== Arabidopsis thaliana ndhI (NAD(P)H-quinone oxidoreductase subunit I, chloroplastic) ==

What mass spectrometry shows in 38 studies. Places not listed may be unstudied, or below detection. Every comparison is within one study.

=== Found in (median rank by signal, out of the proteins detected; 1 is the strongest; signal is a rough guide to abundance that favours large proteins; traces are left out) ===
• leaf [#1200 of 3100 (8 studies, middle half 980 to 1900)]
• seedling [#1700 of 4100 (12 studies, middle half 1300 to 2600)]
• seedling (Arabidopsis thaliana with Actinacidiphila bryophytorum) [#1500 of 2400 (1 study)]
• shoot [#2300 of 5200 (4 studies, 1000 to 3700)]
• seedling (Arabidopsis thaliana with Actinacidiphila cocklensis) [#1600 of 2400 (1 study)]
• whole plant [#2300 of 4800 (4 studies, 1300 to 4800)]

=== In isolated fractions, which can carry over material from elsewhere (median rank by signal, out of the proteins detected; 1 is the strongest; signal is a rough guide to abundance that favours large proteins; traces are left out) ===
• shoot, thylakoids [#130 of 2600 (1 study)]
• leaf, thylakoid membranes [#190 of 1100 (3 studies, 180 to 270)]
• chloroplasts [#890 of 3700 (1 study)]

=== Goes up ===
• 24 h white light vs 0 h (etiolated) — whole seedlings of Arabidopsis thaliana Col-0 grown 3 days in the dark — 2.8x (n=3)
• 48 h white light vs 0 h (etiolated) — whole seedlings of Arabidopsis thaliana Col-0 grown 3 days in the dark — 7.1x (n=3)
• 72 h white light vs 0 h (etiolated) — whole seedlings of Arabidopsis thaliana Col-0 grown 3 days in the dark — 13x (n=3)
• 96 h white light vs 0 h (etiolated) — whole seedlings of Arabidopsis thaliana Col-0 grown 3 days in the dark — 14x (n=3)

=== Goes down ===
• ciaf1-1 mutant vs wild type Col-0 — leaves of mature rosette of Arabidopsis thaliana — 1.4x (n=2)
• pNHP1 line vs wild type — leaves of 28-day-old Arabidopsis thaliana plants — 1.7x (n=3)
• pNHP2 line vs wild type — leaves of 28-day-old Arabidopsis thaliana plants — 1.9x (n=3)
• gun1-101 clpc1 double mutant (20 days) vs wild type (11 days) — seedlings of Arabidopsis thaliana Col-0 — 3.7x (n=3)
• flg22 (16 h) vs untreated — 10-day-old Arabidopsis thaliana Col-0 seedlings grown in liquid culture — 1.7x (n=4)
• bpg2-2 mutant vs wild type — 3-day-old Arabidopsis thaliana seedlings — 5.6x (n=3)
• 150 mM NaCl for 2 days vs untreated, in Col-0 — seedlings of Arabidopsis thaliana Col-0 — 2.4x (n=3)
• lincomycin vs untreated, in Col-0 — 6-day-old Arabidopsis thaliana Col-0 seedlings — quantified only in Col-0 control (n=3)
• carbon starvation vs control with carbon, in atg5 knockout — Arabidopsis thaliana plants — 1.9x (n=4)
• carbon starvation vs control with carbon, in atg7 knockout — Arabidopsis thaliana plants — 2x (n=4)
• carbon starvation vs control with carbon, in atg8 nine-gene mutant — Arabidopsis thaliana plants — 2x (n=4)

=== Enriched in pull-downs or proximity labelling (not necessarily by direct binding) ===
• YFP-PAD4 pull-down vs YFP alone — GFP-trap pull-downs from rosette leaves of Arabidopsis thaliana 6 h after Pf0-1 avrRps4 infiltration — quantified only in PAD4 WT (n=4)
• SAG101-YFP pull-down vs YFP alone — GFP-trap pull-downs from rosette leaves of Arabidopsis thaliana 6 h after Pf0-1 avrRps4 infiltration — quantified only in SAG101 WT (n=4)
• YFP-RH3 pull-down vs untransformed control, Pst DC3000 (HopZ1a) inoculated — anti-GFP pull-downs from leaves of adult Arabidopsis thaliana plants inoculated with Pseudomonas syringae pv. tomato DC3000 (HopZ1a) — 3x (n=3)
• SWP73A-YFP pull-down vs YFP-only control — anti-GFP pull-downs from three-week-old Arabidopsis thaliana plants — quantified only in SWP73A bait (n=6)